Title: MED1, Mediator of RNA polymerase II transcription subunit 1, Sus scrofa [F1RWL2]

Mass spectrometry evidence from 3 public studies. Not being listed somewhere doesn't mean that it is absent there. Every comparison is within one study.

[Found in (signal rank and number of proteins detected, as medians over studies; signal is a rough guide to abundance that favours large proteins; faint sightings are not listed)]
pancreatic ductal organoids [#1400 of 8300 (1 study)]
granulosa cells [#2000 of 3100 (1 study)]
pancreas [#4100 of 6000 (1 study)]